**UFM1, Ubiquitin-fold modifier 1, Homo sapiens (entries 1 to 284 of 854)**

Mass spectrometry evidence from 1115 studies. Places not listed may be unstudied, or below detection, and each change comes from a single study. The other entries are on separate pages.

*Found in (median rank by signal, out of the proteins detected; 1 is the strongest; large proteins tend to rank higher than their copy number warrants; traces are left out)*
  skin organoid epidermis: #200 of 7100 (1 study)
  telencephalic organoids: #240 of 5900 (1 study)
  iPSC-derived dopaminergic neurons: #330 of 8800 (1 study)
  SNU-387 cells: #300 of 6300 (2 studies, 300 to 310)
  melanoma tumor: #200 of 2700 (1 study)
  double-positive cells: #310 of 5800 (1 study)
  leukemic stem/progenitor cells: #370 of 7800 (1 study)
  U-87 MG cells: #360 of 7400 (3 studies, 270 to 1400)
  iPSC-derived endothelial cells: #350 of 6700 (1 study)
  seminal vesicle: #200 of 1800 (1 study)
  exocrine pancreas: #370 of 5800 (2 studies, 260 to 470)
  MelJuSo cells: #400 of 6700 (1 study)
  microglia: #420 of 7200 (1 study)
  neurons: #390 of 5800 (1 study)
  endothelial colony forming cells: #470 of 8300 (1 study)
  HCC1937 cells: #330 of 4100 (1 study)
  prostate cancer cells: #450 of 7100 (3 studies, 230 to 3500)
  mobilized peripheral blood CD34+ cells: #500 of 8300 (1 study)
  synovial fibroblasts: #360 of 4100 (2 studies, 220 to 500)
  placenta: #300 of 2500 (1 study)
  BeWo b30 cells: #400 of 4000 (1 study)
  lymphoma cell lines: #610 of 9100 (1 study)
  articular chondrocytes: #550 of 7200 (1 study)
  SW1463 cells: #620 of 8600 (1 study)
  H1299 cells: #580 of 7300 (3 studies, 320 to 3000)
  iPSC-derived midbrain progenitor cells: #550 of 6700 (1 study)
  intestinal organoid monolayers (Homo sapiens with microbial community): #550 of 6300 (1 study)
  LP-1 cells: #620 of 8100 (1 study)
  cardiac fibroblasts: #460 of 3900 (1 study)
  H441 cells: #670 of 7700 (2 studies, 570 to 760)
  endometrium: #480 of 4000 (1 study)
  K029A cells: #610 of 6300 (1 study)
  OPM-2 cells: #690 of 8100 (1 study)
  SW1990 cells: #640 of 7000 (1 study)
  occipital cortex: #480 of 3800 (1 study)
  jejunal enterocytes: #620 of 6200 (1 study)
  CD4+ T cells: #690 of 7700 (3 studies, 540 to 2200)
  Flp-In 293 cells: #690 of 7700 (1 study)
  HMy2.C1R cells: #700 of 7700 (1 study)
  pancreatic islets: #560 of 4700 (3 studies, 520 to 1500)
  jejunal mucosa: #660 of 6400 (1 study)
  MDA-MB-415 cells: #520 of 4000 (1 study)
  SK-BR-3 cells: #550 of 4500 (2 studies, 450 to 660)
  medulloblastoma tumor: #750 of 8300 (1 study)
  cholangiocytes: #720 of 7500 (1 study)
  MM.1S cells: #650 of 5900 (7 studies, 450 to 2500)
  liver endothelial cells: #780 of 8400 (1 study)
  cardiac endothelial cells: #790 of 8400 (1 study)
  skeletal muscle myotubes: #520 of 3600 (1 study)
  blood outgrowth endothelial cells: #800 of 8300 (1 study)
  PSN1 cells: #840 of 8900 (1 study)
  dental pulp stem cells: #590 of 4400 (1 study)
  HEK293 Flp-In cells: #830 of 8400 (1 study)
  circulating osteoprogenitor cells: #490 of 2900 (1 study)
  iPSC-derived macrophages: #620 of 4500 (4 studies, 340 to 1200)
  trophectoderm-like cells: #870 of 8600 (1 study)
  aortic smooth muscle cells: #680 of 5300 (1 study)
  adipose-derived stem cells: #520 of 3100 (1 study)
  germinal vesicle oocytes: #730 of 6000 (1 study)
  HGEK-16 gingival keratinocytes (Homo sapiens with Aggregatibacter actinomycetemcomitans): #550 of 3300 (1 study)
  bone marrow mesenchymal progenitor cells: #560 of 3500 (1 study)
  brain endothelial cells: #890 of 8500 (1 study)
  Huh-7 Lunet cells: #500 of 2700 (1 study)
  medulla oblongata: #520 of 2900 (1 study)
  kidney endothelial cells: #900 of 8500 (1 study)
  heart left ventricle: #730 of 5500 (3 studies, 500 to 2200)
  COR-L24 cells: #910 of 8500 (1 study)
  MV4-11 cells: #790 of 6300 (6 studies, 460 to 2600)
  dermal fibroblasts: #760 of 5700 (9 studies, middle half 460 to 1100)
  lung endothelial cells: #930 of 8500 (1 study)
  epidermis of skin equivalent: #610 of 3700 (1 study)
  colon cancer cells: #790 of 6100 (1 study)
  2-cell embryo: #790 of 6100 (1 study)
  breast: #780 of 5900 (3 studies, 470 to 2700)
  aortic valve: #640 of 3800 (1 study)
  Panc-1 cells: #820 of 6200 (6 studies, 590 to 1400)
  liver metastasis: #870 of 7000 (1 study)
  HMEC-1 cells: #600 of 3300 (1 study)
  OMM2.5 cells: #610 of 3400 (1 study)
  neural progenitor cells: #860 of 6500 (4 studies, 490 to 1500)
  SK-MEL-147 cells: #970 of 8000 (1 study)
  tumor interstitial fluid: #510 of 2200 (1 study)
  HUVEC: #890 of 6500 (5 studies, 400 to 2300)
  pancreas: #660 of 3600 (6 studies, 450 to 2600)
  AC16 cells: #890 of 6500 (2 studies, 740 to 1000)
  HMC3 cells: #1000 of 8100 (2 studies, 770 to 1200)
  motor cortex: #620 of 3000 (1 study)
  skeletal muscle interstitial fluid: #220 of 380 (1 study)
  medial ganglionic eminence: #310 of 760 (1 study)
  OVCAR-8 cells: #910 of 6300 (2 studies, 860 to 960)
  BLM cells: #1000 of 7700 (1 study)
  head and neck squamous cell carcinoma tumor: #1100 of 9200 (1 study)
  melanoma: #980 of 7300 (3 studies, 560 to 1600)
  A2780 cells: #900 of 6100 (4 studies, 580 to 1200)
  differentiated neurons: #660 of 3200 (1 study)
  hair shaft: #240 of 440 (1 study)
  LNCaP cells: #940 of 6300 (5 studies, 620 to 1900)
  lateral ganglionic eminence: #330 of 770 (1 study)
  high-grade glioma: #700 of 3500 (2 studies, 640 to 770)
  mesenchymal stem cells: #880 of 5400 (2 studies, 800 to 960)
  medulloblastoma: #1100 of 7700 (2 studies, 720 to 1400)
  KYSE-270 cells: #1100 of 8300 (1 study)
  jejunal enteroids: #990 of 6700 (1 study)
  colon goblet cells: #1000 of 6800 (1 study)
  iPSC-derived neurons: #1100 of 7400 (4 studies, 500 to 2700)
  rectal cancer: #780 of 4000 (1 study)
  HGEK-16 gingival keratinocytes (Homo sapiens with Aggregatibacter aphrophilus with Aggregatibacter actinomycetemcomitans): #710 of 3300 (1 study)
  dorsal subventricular zone: #340 of 770 (1 study)
  coronary artery endothelial cells: #860 of 4700 (3 studies, 350 to 1000)
  blastocyst: #940 of 5800 (1 study)
  KGN cells: #800 of 4100 (3 studies, 420 to 1400)
  dermal interstitial fluid: #450 of 1300 (1 study)
  fibroblasts (Homo sapiens with human cytomegalovirus): #1000 of 6600 (1 study)
  AGS cells: #920 of 5300 (3 studies, 740 to 950)
  air-liquid interface bronchial epithelial cultures (Homo sapiens with Rhinovirus C): #560 of 1900 (1 study)
  HUVEC-CS cells: #990 of 5900 (1 study)
  teratoma: #750 of 3400 (1 study)
  gingiva: #490 of 1400 (1 study)
  tear fluid and conjunctival cells: #430 of 1100 (1 study)
  NCI-H23 cells: #960 of 5400 (2 studies, 510 to 1400)
  monocyte-derived macrophages: #980 of 5700 (7 studies, 500 to 2600)
  amnion: #610 of 2100 (1 study)
  pheochromocytoma cells: #800 of 3600 (1 study)
  HGEK-16 gingival keratinocytes: #740 of 3100 (1 study)
  induced neurons: #1100 of 6400 (5 studies, 780 to 2300)
  coronary artery smooth muscle cells: #810 of 3600 (2 studies, 760 to 860)
  HT-29 cells: #1300 of 9100 (3 studies, 1000 to 1600)
  AMO-1 cells: #850 of 3900 (2 studies, 330 to 1400)
  colorectal tumor: #860 of 4000 (5 studies, 560 to 2300)
  SK-N-BE(2)-C cells: #930 of 4700 (1 study)
  esophageal epithelium: #680 of 2500 (1 study)
  RCC4 cells: #1100 of 6300 (1 study)
  platelets: #810 of 3500 (3 studies, 710 to 1400)
  distal colon: #540 of 1600 (1 study)
  lentoid bodies: #1300 of 8700 (1 study)
  olfactory neuroepithelial cells: #750 of 2900 (1 study)
  NCI-H660 cells: #1300 of 9500 (1 study)
  HGEK-16 gingival keratinocytes (Homo sapiens with Aggregatibacter aphrophilus): #800 of 3300 (1 study)
  kidney organoids: #860 of 3800 (2 studies, 600 to 1100)
  low-grade serous ovarian carcinoma cell lines: #1000 of 5500 (1 study)
  T47D cells: #860 of 3800 (5 studies, 120 to 3300)
  Huh7 xenograft tumor (Homo sapiens with Mus musculus): #930 of 4400 (1 study)
  striatum: #410 of 840 (1 study)
  DLD-1 cells: #1100 of 6600 (5 studies, 780 to 1800)
  bone marrow plasma cells: #990 of 4900 (2 studies, 580 to 1400)
  prostate: #710 of 2500 (3 studies, 180 to 1400)
  WM239A cells: #1200 of 7200 (1 study)
  Jurkat cells: #1100 of 6200 (15 studies, middle half 980 to 1400)
  ovarian tumor: #1200 of 7300 (3 studies, 1000 to 1500)
  sonicate fluid: #460 of 1000 (1 study)
  neuroepithelial stem cells: #820 of 3200 (1 study)
  skin fibroblasts: #930 of 4100 (8 studies, middle half 770 to 1000)
  anus: #740 of 2600 (1 study)
  pancreatic tumor: #1300 of 7600 (3 studies, 880 to 2000)
  proximal colon: #580 of 1600 (1 study)
  diffuse intrinsic pontine glioma cells: #840 of 3300 (1 study)
  gingival fibroblasts (Homo sapiens with Human alphaherpesvirus 1): #1100 of 5200 (1 study)
  SKOV3-IP1 cells: #1200 of 6300 (1 study)
  brown adipocytes: #810 of 3100 (1 study)
  T24 cells: #1100 of 5700 (3 studies, 520 to 2400)
  adrenal gland: #1100 of 5600 (2 studies, 1000 to 1200)
  epidermis: #760 of 2600 (1 study)
  MIA PaCa-2 cells: #1100 of 5600 (8 studies, middle half 1100 to 2400)
  SCaBER cells: #1100 of 5400 (1 study)
  SK-MEL-239 cells: #1000 of 4700 (1 study)
  frontal lobe: #810 of 3000 (1 study)
  stem cell-derived islets: #1000 of 4700 (1 study)
  lung: #930 of 3900 (8 studies, middle half 840 to 1100)
  tear fluid: #820 of 3000 (5 studies, 360 to 1900)
  epithelial cells: #800 of 2900 (1 study)
  MOLM-13 cells: #1300 of 7600 (2 studies, 880 to 1700)
  thyroid: #710 of 2200 (1 study)
  myoblasts (Homo sapiens with Zika virus): #860 of 3300 (1 study)
  T-REx-293 cells: #1300 of 7100 (2 studies, 1200 to 1400)
  glioblastoma cells: #1100 of 5000 (6 studies, 600 to 3500)
  blood: #470 of 950 (1 study)
  substantia nigra: #1100 of 4800 (3 studies, 560 to 2400)
  granulosa cells: #980 of 4000 (4 studies, 390 to 1500)
  organotypic epidermis: #1300 of 6700 (1 study)
  B cells: #760 of 2400 (2 studies, 680 to 850)
  neural retina: #440 of 810 (1 study)
  aortic endothelial cells: #1200 of 6100 (2 studies, 860 to 1600)
  BJ-5ta cells: #1300 of 6400 (1 study)
  monocytes: #850 of 3000 (3 studies, 800 to 1000)
  amygdala: #650 of 1700 (1 study)
  T-ALL cells: #1400 of 7500 (1 study)
  hepatocytes: #940 of 3500 (7 studies, 520 to 3200)
  patient-derived glioblastoma cells: #1000 of 4100 (1 study)
  cerebellar white matter: #470 of 890 (1 study)
  neural stem cells: #1500 of 8400 (2 studies, 920 to 2000)
  MCF-7 cells: #1000 of 4200 (32 studies, middle half 580 to 1600)
  dental pulp: #480 of 870 (1 study)
  umbilical vein endothelial cells: #1200 of 5400 (5 studies, 420 to 1700)
  MEG-01 cells: #1400 of 7300 (2 studies, 680 to 2100)
  cerebellar cortex: #630 of 1500 (1 study)
  AsPC-1 cells: #1200 of 5300 (2 studies, 1100 to 1300)
  endometrial stromal cells: #580 of 1300 (1 study)
  transplanted colon organoids: #1100 of 4700 (1 study)
  cerebral organoids: #1200 of 5700 (8 studies, middle half 790 to 1600)
  thyroid gland: #1000 of 4000 (3 studies, 350 to 1100)
  iPSC-derived midbrain dopaminergic neurons: #1400 of 6800 (2 studies, 460 to 2200)
  pancreatic stellate cells: #590 of 1300 (1 study)
  keratinocytes: #1100 of 4200 (5 studies, 570 to 1600)
  epidermal keratinocytes: #830 of 2600 (2 studies, 460 to 1200)
  CD34+ hematopoietic stem/progenitor cells: #1400 of 7000 (1 study)
  ovary: #990 of 3600 (2 studies, 740 to 1200)
  A375R cells: #1200 of 5600 (1 study)
  CD8+ T cells: #810 of 2400 (2 studies, 750 to 860)
  Caco-2 cells: #1200 of 5200 (5 studies, 610 to 3800)
  white matter: #1000 of 3600 (3 studies, 540 to 4700)
  pluripotent stem cells: #1300 of 5600 (1 study)
  cultured breast cell line: #1400 of 6900 (1 study)
  TT cells: #1500 of 8100 (1 study)
  SD-1 cells: #1300 of 5700 (1 study)
  Panc 10.05 cells: #1300 of 5500 (1 study)
  OVCAR-3 cells: #1300 of 6000 (2 studies, 1100 to 1500)
  Caki-1 cells: #700 of 1700 (2 studies, 530 to 880)
  THP-1 cells: #1300 of 5900 (13 studies, middle half 1100 to 1800)
  WPMY-1 cells: #940 of 3100 (1 study)
  RPMI-8226 cells: #1300 of 6200 (2 studies, 640 to 2000)
  T cells: #920 of 3000 (5 studies, 520 to 1600)
  PANC-1 and stellate cell co-culture: #760 of 2000 (1 study)
  A375 cells: #1300 of 5900 (14 studies, middle half 930 to 1800)
  GAMG cells: #1400 of 7000 (2 studies, 1400 to 1500)
  NUGC-4 cells: #820 of 2300 (1 study)
  infrarenal aorta: #830 of 2300 (1 study)
  A431 cells: #1300 of 6200 (4 studies, 540 to 3200)
  Ramos cells: #1200 of 4500 (5 studies, 680 to 4700)
  esophagus: #1300 of 5800 (3 studies, 540 to 2300)
  PC-3 and PC-3M cells: #880 of 2600 (1 study)
  subplate: #500 of 830 (1 study)
  intestine: #800 of 2200 (1 study)
  HCA2 fibroblasts: #770 of 2000 (1 study)
  HepaRG cells: #810 of 2200 (3 studies, 710 to 1100)
  22Rv1 cells: #1300 of 5600 (6 studies, 980 to 2300)
  A1847 cells: #1200 of 4400 (1 study)
  subcutaneous adipose tissue: #1100 of 3900 (3 studies, 800 to 2200)
  gastric cancer cell lines: #1500 of 7500 (1 study)
  skin tumor: #1400 of 6500 (1 study)
  colon: #1200 of 4400 (6 studies, 740 to 3100)
  HepG2 cells: #1400 of 6400 (16 studies, middle half 950 to 1800)
  Caco-2 cells (Homo sapiens with Severe acute respiratory syndrome coronavirus 2): #1200 of 4900 (3 studies, 1200 to 1600)
  SU.86.86 cells: #1600 of 7900 (1 study)
  HT-1080 cells: #1400 of 6600 (4 studies, 970 to 2200)
  red blood cells: #500 of 800 (2 studies, 490 to 520)
  tumor-associated macrophages: #1200 of 4700 (2 studies, 770 to 1700)
  naive B cells: #1000 of 3300 (2 studies, 670 to 1400)
  myoblasts: #930 of 2700 (2 studies, 820 to 1000)
  vertebra: #1400 of 5700 (1 study)
  NCI-H1650 cells: #1000 of 3300 (1 study)
  PL-21 cells: #1400 of 5700 (1 study)
  cortical neurons: #840 of 2200 (1 study)
  left ventricle: #1300 of 5000 (5 studies, 720 to 2400)
  colorectal adenoma: #1300 of 5200 (2 studies, 690 to 1900)
  choroid plexus organoids: #1400 of 6300 (1 study)
  cerebral cortex: #1300 of 5500 (5 studies, 370 to 1900)
  Hs68 cells: #620 of 1200 (1 study)
  skin: #1100 of 3700 (7 studies, 780 to 2400)
  IMR-32 cells: #1000 of 3200 (1 study)
  trophectoderm stem cells: #1000 of 3000 (1 study)
  C1R cells: #870 of 2200 (1 study)
  brain organoids (Homo sapiens with Oropouche virus): #1300 of 5200 (1 study)
  HEK293 cells: #1400 of 6100 (39 studies, middle half 1000 to 1900)
  OCI-AML2 cells: #1300 of 5200 (2 studies, 760 to 1900)
  N/TERT keratinocytes: #1300 of 4700 (1 study)
  glioblastoma tumor: #1000 of 3100 (1 study)
  U2OS cells: #1400 of 5400 (17 studies, middle half 1000 to 1700)
  semen: #800 of 1800 (1 study)
  induced pluripotent stem cells: #1600 of 7300 (16 studies, middle half 1100 to 2800)
  gastric tumor tissue immune cells: #760 of 1600 (1 study)
  alveolar type 2 epithelial cells: #960 of 2600 (1 study)
  SeAx cells: #1100 of 3500 (1 study)
  iPSC-derived cardiomyocytes: #1500 of 6300 (4 studies, 830 to 1900)
  bronchoalveolar lavage fluid: #850 of 2000 (3 studies, 790 to 890)
  RPE1 cells: #1100 of 3000 (3 studies, 420 to 1600)
  OKF6/TERT1 cells: #1200 of 4100 (1 study)
  Merkel cell carcinoma xenograft tumor (Homo sapiens with Mus musculus): #2000 of 11000 (1 study)
  Huh7 cells: #1700 of 7500 (8 studies, middle half 870 to 3300)
  KURAMOCHI cells: #1400 of 5100 (1 study)
  BT-474 cells: #1700 of 8000 (2 studies, 1700 to 1800)
  cardiac organoids: #1400 of 5200 (2 studies, 1200 to 1600)
  femoral artery: #1200 of 3600 (1 study)
  PLB-985 cells: #1500 of 5900 (1 study)
  visceral adipose tissue: #780 of 1600 (1 study)